**At2g20330 (Transducin/WD40 repeat-like superfamily protein), Arabidopsis thaliana [AT2G20330]**

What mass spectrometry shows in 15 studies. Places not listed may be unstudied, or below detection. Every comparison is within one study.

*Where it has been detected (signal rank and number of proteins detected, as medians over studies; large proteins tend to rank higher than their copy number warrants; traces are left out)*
- whole plant: #3200 of 10000 (1 study)
- mature pollen: #2200 of 3700 (1 study)
- cell suspension culture: #2700 of 4800 (1 study)
- seedling: #2700 of 4700 (3 studies, 2600 to 3000)
- seed: #3700 of 7800 (1 study)
- leaf: #2900 of 4300 (1 study)

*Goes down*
- carbon starvation vs control with carbon, in atg5 knockout [Arabidopsis thaliana plants]: 7.5× (n=4)

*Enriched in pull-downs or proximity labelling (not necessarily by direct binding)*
- nuclear TurboID-YFP-NLS vs wild type, both with 50 µM biotin for 3 h [streptavidin pull-downs from 5-day-old Arabidopsis thaliana seedlings]: 20× (n=3)
- GBPL3-TurboID-3HA pull-down vs wild-type control pull-down [streptavidin pull-downs from biotin-treated 7-day-old Arabidopsis thaliana seedlings]: quantified only in GBPL3 bait (n=2)
- ACINUS-TurboID vs TurboID-YFP control [streptavidin pull-downs from 10-day-old Arabidopsis thaliana seedlings]: 6.4× (n=3)
- ACINUSΔRSB-TurboID vs TurboID-YFP control [streptavidin pull-downs from 10-day-old Arabidopsis thaliana seedlings]: 4.1× (n=3)
- PININ-TurboID vs TurboID-YFP control [streptavidin pull-downs from 10-day-old Arabidopsis thaliana seedlings]: 4.8× (n=3)
- SR45-TurboID vs TurboID-YFP control [streptavidin pull-downs from 10-day-old Arabidopsis thaliana seedlings]: 5× (n=3)
- CRWN3-TurboID pull-down vs wild-type control [streptavidin pull-downs from one-week-old Arabidopsis thaliana seedlings]: quantified only in CRWN3 bait (n=3)
- ACINUS-VENUS-TurboID pull-down vs YFP-TurboID control pull-down [anti-GFP pull-downs from nucleus-enriched extracts of 10-day-old Arabidopsis thaliana seedlings]: quantified only in ACINUS bait (n=3)
- ACINUS ΔRSB-TurboID pull-down vs YFP-TurboID control [streptavidin pull-downs from biotin-treated Arabidopsis thaliana seedlings expressing TurboID fusions]: 2.4× (n=3)
- RSB-TurboID pull-down vs YFP-TurboID control [streptavidin pull-downs from biotin-treated Arabidopsis thaliana seedlings expressing TurboID fusions]: 2.4× (n=3)